**Sus scrofa TRABD – TraB domain containing**

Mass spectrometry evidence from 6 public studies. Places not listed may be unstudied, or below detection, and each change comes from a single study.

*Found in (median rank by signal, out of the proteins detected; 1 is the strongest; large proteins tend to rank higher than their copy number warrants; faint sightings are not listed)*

pancreatic ductal organoids	rank 3300 of 8300 (1 study)
granulosa cells	rank 2100 of 3100 (1 study)
pancreas	rank 3500 of 6500 (2 studies)
anterior pituitary cells	rank 3800 of 6400 (1 study)
liver	rank 3600 of 5600 (1 study)